== Alpha-crystallin A chain (CRYAA), Macaca mulatta ==

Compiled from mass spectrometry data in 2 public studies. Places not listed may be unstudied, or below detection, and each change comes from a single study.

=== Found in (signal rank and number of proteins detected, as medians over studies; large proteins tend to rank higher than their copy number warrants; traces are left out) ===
- thyroid gland | rank 2400 of 5000 (1 study)
- thymus | rank 3400 of 6800 (1 study)

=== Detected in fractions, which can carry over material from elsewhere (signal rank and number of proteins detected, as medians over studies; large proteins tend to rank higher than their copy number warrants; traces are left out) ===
- lens nucleus, water-insoluble fraction | rank 1 of 270 (1 study)
- lens nucleus, water-soluble fraction | rank 1 of 180 (1 study)